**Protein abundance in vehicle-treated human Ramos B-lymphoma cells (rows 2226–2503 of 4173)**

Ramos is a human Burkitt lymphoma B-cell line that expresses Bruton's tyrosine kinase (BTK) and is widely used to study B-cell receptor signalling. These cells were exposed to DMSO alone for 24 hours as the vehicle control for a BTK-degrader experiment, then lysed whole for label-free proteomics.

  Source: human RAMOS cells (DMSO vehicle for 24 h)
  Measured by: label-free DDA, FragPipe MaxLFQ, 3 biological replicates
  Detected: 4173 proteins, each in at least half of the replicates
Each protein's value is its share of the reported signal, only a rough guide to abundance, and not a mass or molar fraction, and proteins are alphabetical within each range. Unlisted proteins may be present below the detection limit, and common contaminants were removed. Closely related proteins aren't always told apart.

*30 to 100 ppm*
Gene	Name
AAMDC	Mth938 domain-containing protein
ACOT1	Acyl-coenzyme A thioesterase 1
ADNP	Activity-dependent neuroprotector homeobox protein
AGPAT5	1-acyl-sn-glycerol-3-phosphate acyltransferase epsilon
AK3	GTP:AMP phosphotransferase AK3, mitochondrial
ALDH16A1	Aldehyde dehydrogenase family 16 member A1
ANKRD13A	Ankyrin repeat domain-containing protein 13A
ANKRD17	Ankyrin repeat domain-containing protein 17
ANKRD44	Serine/threonine-protein phosphatase 6 regulatory ankyrin repeat subunit B
AP2A2	AP-2 complex subunit alpha-2
APEH	Acylamino-acid-releasing enzyme
APOOL	MICOS complex subunit MIC27
ARFGEF1	Brefeldin A-inhibited guanine nucleotide-exchange protein 1
ARHGEF7	Rho guanine nucleotide exchange factor 7
ARID1A	AT-rich interactive domain-containing protein 1A
ARL6IP4	ADP-ribosylation factor-like protein 6-interacting protein 4
ARMC1	Armadillo repeat-containing protein 1
ATG4B	Cysteine protease ATG4B
ATL2	Atlastin-2
ATP1A3	Sodium/potassium-transporting ATPase subunit alpha-3
BASP1	Brain acid soluble protein 1
BAZ1A	Bromodomain adjacent to zinc finger domain protein 1A
BCKDHA	2-oxoisovalerate dehydrogenase subunit alpha, mitochondrial
BDH2	Dehydrogenase/reductase SDR family member 6
BMS1	Ribosome biogenesis protein BMS1 homolog
CBL	E3 ubiquitin-protein ligase CBL
CCDC12	Coiled-coil domain-containing protein 12
CCDC86	Coiled-coil domain-containing protein 86
CCNT1	Cyclin-T1
CDK14	Cyclin-dependent kinase 14
CDK5	Cyclin-dependent kinase 5
CHCHD2P9	Putative coiled-coil-helix-coiled-coil-helix domain-containing protein CHCHD2P9, mitochondrial
CHCHD4	Mitochondrial intermembrane space import and assembly protein 40
CKS1B	Cyclin-dependent kinases regulatory subunit 1
CLASP2	CLIP-associating protein 2
CLIP1	CAP-Gly domain-containing linker protein 1
CLPB	Mitochondrial disaggregase
CMAS	N-acylneuraminate cytidylyltransferase
CNOT10	CCR4-NOT transcription complex subunit 10
COASY	Bifunctional coenzyme A synthase
COG5	Conserved oligomeric Golgi complex subunit 5
COMMD2	COMM domain-containing protein 2
COPS7A	COP9 signalosome complex subunit 7a
CPSF4	Cleavage and polyadenylation specificity factor subunit 4
CRLF3	Cytokine receptor-like factor 3
CSTF1	Cleavage stimulation factor subunit 1
CSTF3	Cleavage stimulation factor subunit 3
CTR9	RNA polymerase-associated protein CTR9 homolog
CTSC	Dipeptidyl peptidase 1
CTSD	Cathepsin D
CTSZ	Cathepsin Z
CUL4B	Cullin-4B
CWC15	Spliceosome-associated protein CWC15 homolog
DBR1	Lariat debranching enzyme
DCTN3	Dynactin subunit 3
DEPTOR	DEP domain-containing mTOR-interacting protein
DHRS7	Dehydrogenase/reductase SDR family member 7
DHX29	ATP-dependent RNA helicase DHX29
DHX37	Probable ATP-dependent RNA helicase DHX37
DIDO1	Death-inducer obliterator 1
DLG1	Disks large homolog 1
DNAJA3	DnaJ homolog subfamily A member 3, mitochondrial
DNAJC10	DnaJ homolog subfamily C member 10
DYM	Dymeclin
ELOA	Elongin-A
EMC4	ER membrane protein complex subunit 4
EMG1	Ribosomal RNA small subunit methyltransferase NEP1
ERCC6L	DNA excision repair protein ERCC-6-like
ETS1	Protein C-ets-1
EXOSC2	Exosome complex component RRP4
EXOSC5	Exosome complex component RRP46
EXOSC6	Exosome complex component MTR3
FKBP15	FK506-binding protein 15
FMNL1	Formin-like protein 1
FN3KRP	Ketosamine-3-kinase
FNTA	Protein farnesyltransferase/geranylgeranyltransferase type-1 subunit alpha
FTL	Ferritin light chain
GAPVD1	GTPase-activating protein and VPS9 domain-containing protein 1
GATAD2A	Transcriptional repressor p66-alpha
GCLC	Glutamate--cysteine ligase catalytic subunit
GDI1	Rab GDP dissociation inhibitor alpha
GIGYF2	GRB10-interacting GYF protein 2
GINS4	DNA replication complex GINS protein SLD5
GLA	Alpha-galactosidase A
GOPC	Golgi-associated PDZ and coiled-coil motif-containing protein
GTF2E1	General transcription factor IIE subunit 1
GTSF1	Gametocyte-specific factor 1
GYG1	Glycogenin-1
HDHD5	Haloacid dehalogenase-like hydrolase domain-containing 5
HGS	Hepatocyte growth factor-regulated tyrosine kinase substrate
HIBCH	3-hydroxyisobutyryl-CoA hydrolase, mitochondrial
HMBS	Porphobilinogen deaminase
HMG20A	High mobility group protein 20A
HSDL2	Hydroxysteroid dehydrogenase-like protein 2
IAH1	Isoamyl acetate-hydrolyzing esterase 1 homolog
IDH2	Isocitrate dehydrogenase [NADP], mitochondrial
IGF2R	Cation-independent mannose-6-phosphate receptor
IKBKB	Inhibitor of nuclear factor kappa-B kinase subunit beta
IKZF3	Zinc finger protein Aiolos
IMPDH1	Inosine-5'-monophosphate dehydrogenase 1
INTS3	Integrator complex subunit 3
IQSEC1	IQ motif and SEC7 domain-containing protein 1
IREB2	Iron-responsive element-binding protein 2
ISOC1	Isochorismatase domain-containing protein 1
JAK1	Tyrosine-protein kinase JAK1
KGD4	Alpha-ketoglutarate dehydrogenase component 4
KIF3A	Kinesin-like protein KIF3A
KIF3B	Kinesin-like protein KIF3B
KYAT3	Kynurenine--oxoglutarate transaminase 3
LAGE3	EKC/KEOPS complex subunit LAGE3
LAMTOR1	Ragulator complex protein LAMTOR1
LANCL2	LanC-like protein 2
LARP4	La-related protein 4
LEF1	Lymphoid enhancer-binding factor 1
LIN7C	Protein lin-7 homolog C
LSG1	Large subunit GTPase 1 homolog
MAD2L1	Mitotic spindle assembly checkpoint protein MAD2A
MAK16	Protein MAK16 homolog
MAN2B1	Lysosomal alpha-mannosidase
MAP4K1	Mitogen-activated protein kinase kinase kinase kinase 1
MDN1	Midasin
METTL3	N(6)-adenosine-methyltransferase catalytic subunit METTL3
MFAP1	Microfibrillar-associated protein 1
MIEN1	Migration and invasion enhancer 1
MPC2	Mitochondrial pyruvate carrier 2
MRFAP1	MORF4 family-associated protein 1
MRPL1	Large ribosomal subunit protein uL1m
MRPL11	Large ribosomal subunit protein uL11m
MRPL13	Large ribosomal subunit protein uL13m
MRPL17	Large ribosomal subunit protein bL17m
MRPL20	Large ribosomal subunit protein bL20m
MRPL32	Large ribosomal subunit protein bL32m
MRPL39	Large ribosomal subunit protein mL39
MRPL43	Large ribosomal subunit protein mL43
MRPL47	Large ribosomal subunit protein uL29m
MRPS25	Small ribosomal subunit protein mS25
MTA3	Metastasis-associated protein MTA3
MTCH1	Mitochondrial carrier homolog 1
MTX1	Metaxin-1
MYD88	Myeloid differentiation primary response protein MyD88
MYO6	Unconventional myosin-VI
NAA16	N-alpha-acetyltransferase 16, NatA auxiliary subunit
NAA25	N-alpha-acetyltransferase 25, NatB auxiliary subunit
NCOA5	Nuclear receptor coactivator 5
NDUFA12	NADH dehydrogenase [ubiquinone] 1 alpha subcomplex subunit 12
NDUFAF1	Complex I intermediate-associated protein 30, mitochondrial
NELFB	Negative elongation factor B
NFKB2	Nuclear factor NF-kappa-B p100 subunit
NFKBIB	NF-kappa-B inhibitor beta
NFU1	NFU1 iron-sulfur cluster scaffold homolog, mitochondrial
NGDN	Neuroguidin
NIT1	Deaminated glutathione amidase
NIT2	Omega-amidase NIT2
NOL10	Nucleolar protein 10
NOL9	Polynucleotide 5'-hydroxyl-kinase NOL9
NOM1	Nucleolar MIF4G domain-containing protein 1
NSUN5	28S rRNA (cytosine-C(5))-methyltransferase
NT5C2	Cytosolic purine 5'-nucleotidase
NUP133	Nuclear pore complex protein Nup133
OARD1	ADP-ribose glycohydrolase OARD1
OGT	UDP-N-acetylglucosamine--peptide N-acetylglucosaminyltransferase 110 kDa subunit
OS9	Protein OS-9
OSBPL9	Oxysterol-binding protein-related protein 9
PCYT2	Ethanolamine-phosphate cytidylyltransferase
PDLIM1	PDZ and LIM domain protein 1
PEA15	Astrocytic phosphoprotein PEA-15
PEX14	Peroxisomal membrane protein PEX14
PGP	Glycerol-3-phosphate phosphatase
PIH1D1	PIH1 domain-containing protein 1
PITPNA	Phosphatidylinositol transfer protein alpha isoform
PITRM1	Presequence protease, mitochondrial
PLEK	Pleckstrin
PMM2	Phosphomannomutase 2
POLD1	DNA polymerase delta catalytic subunit
POLD3	DNA polymerase delta subunit 3
POLR1A	DNA-directed RNA polymerase I subunit RPA1
PPCS	Phosphopantothenate--cysteine ligase
PPIE	Peptidyl-prolyl cis-trans isomerase E
PPIL4	Peptidyl-prolyl cis-trans isomerase-like 4
PPP4C	Serine/threonine-protein phosphatase 4 catalytic subunit
PPP4R3B	Serine/threonine-protein phosphatase 4 regulatory subunit 3B
PPP6R1	Serine/threonine-protein phosphatase 6 regulatory subunit 1
PREP	Prolyl endopeptidase
PRIM1	DNA primase small subunit
PRKAG1	5'-AMP-activated protein kinase subunit gamma-1
PSME4	Proteasome activator complex subunit 4
QSOX2	Sulfhydryl oxidase 2
RAB3GAP1	Rab3 GTPase-activating protein catalytic subunit
RBX1	E3 ubiquitin-protein ligase RBX1
RCL1	RNA 3'-terminal phosphate cyclase-like protein
RCN2	Reticulocalbin-2
REEP4	Receptor expression-enhancing protein 4
RIOK2	Serine/threonine-protein kinase RIO2
RNGTT	mRNA-capping enzyme
RPRD1A	Regulation of nuclear pre-mRNA domain-containing protein 1A
RRM2	Ribonucleoside-diphosphate reductase subunit M2
RSRC2	Arginine/serine-rich coiled-coil protein 2
RSU1	Ras suppressor protein 1
RTF1	RNA polymerase-associated protein RTF1 homolog
RTN3	Reticulon-3
SCAF1	Splicing factor, arginine/serine-rich 19
SEC14L1	SEC14-like protein 1
SEMA4A	Semaphorin-4A
SIN3A	Paired amphipathic helix protein Sin3a
SKIC8	Superkiller complex protein 8
SLAMF6	SLAM family member 6
SMAP1	Stromal membrane-associated protein 1
SORD	Sorbitol dehydrogenase
SPAST	Spastin
SQLE	Squalene monooxygenase
STAT6	Signal transducer and activator of transcription 6
SUGP2	SURP and G-patch domain-containing protein 2
SUZ12	Polycomb protein SUZ12
SYNE2	Nesprin-2
TACO1	Translational activator of cytochrome c oxidase 1
TEX10	Testis-expressed protein 10
THOC3	THO complex subunit 3
THOC5	THO complex subunit 5
THOC6	THO complex subunit 6
THUMPD3	tRNA (guanine(6)-N(2))-methyltransferase THUMP3
TIGAR	Fructose-2,6-bisphosphatase TIGAR
TMEM126A	Transmembrane protein 126A
TMEM263	Transmembrane protein 263
TOE1	Target of EGR1 protein 1
TRAPPC1	Trafficking protein particle complex subunit 1
TRIR	Telomerase RNA component interacting RNase
TRMT1L	tRNA (guanine(27)-N(2))-dimethyltransferase
TTC27	Tetratricopeptide repeat protein 27
TXN2	Thioredoxin, mitochondrial
UBA3	NEDD8-activating enzyme E1 catalytic subunit
UBE2E2	Ubiquitin-conjugating enzyme E2 E2
UBE2Z	Ubiquitin-conjugating enzyme E2 Z
UQCC2	Ubiquinol-cytochrome c reductase complex assembly factor 2
USP13	Ubiquitin carboxyl-terminal hydrolase 13
UTP20	Small subunit processome component 20 homolog
UTP3	Something about silencing protein 10
UTP4	U3 small nucleolar RNA-associated protein 4 homolog
VASP	Vasodilator-stimulated phosphoprotein
VIRMA	Protein virilizer homolog
VPS33B	Vacuolar protein sorting-associated protein 33B
VPS53	Vacuolar protein sorting-associated protein 53 homolog
WAPL	Wings apart-like protein homolog
WDFY4	WD repeat- and FYVE domain-containing protein 4
WDR3	WD repeat-containing protein 3
WDR33	pre-mRNA 3' end processing protein WDR33
WDR75	WD repeat-containing protein 75
XPC	DNA repair protein complementing XP-C cells
XRCC1	DNA repair protein XRCC1
YME1L1	ATP-dependent zinc metalloprotease YME1L1
ZC3H11A	Zinc finger CCCH domain-containing protein 11A
ZC3H14	Zinc finger CCCH domain-containing protein 14
ZNF638	Zinc finger protein 638
ZW10	Centromere/kinetochore protein zw10 homolog

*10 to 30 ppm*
Symbol	Description
ASCC2	Activating signal cointegrator 1 complex subunit 2
CCDC22	Coiled-coil domain-containing protein 22
CMTM6	CKLF-like MARVEL transmembrane domain-containing protein 6
EZH2	Histone-lysine N-methyltransferase EZH2
F8A1	40-kDa huntingtin-associated protein
GCSAM	Germinal center-associated signaling and motility protein
MAPK3	Mitogen-activated protein kinase 3
MGAT2	Alpha-1,6-mannosyl-glycoprotein 2-beta-N-acetylglucosaminyltransferase
MRPL50	Large ribosomal subunit protein mL50
NUDCD1	NudC domain-containing protein 1
POLR2D	DNA-directed RNA polymerase II subunit RPB4
PPWD1	Peptidylprolyl isomerase domain and WD repeat-containing protein 1
RBM42	RNA-binding protein 42
SAR1A	Small COPII coat GTPase SAR1A
SEC16A	Protein transport protein Sec16A
SEC24A	Protein transport protein Sec24A
SEPTIN1	Septin-1
SPTLC2	Serine palmitoyltransferase 2
STIM1	Stromal interaction molecule 1
TIMM23	Mitochondrial import inner membrane translocase subunit Tim23
UBE2T	Ubiquitin-conjugating enzyme E2 T
UTP11	Probable U3 small nucleolar RNA-associated protein 11
VAT1	Synaptic vesicle membrane protein VAT-1 homolog
VPS33A	Vacuolar protein sorting-associated protein 33A
ZC3H18	Zinc finger CCCH domain-containing protein 18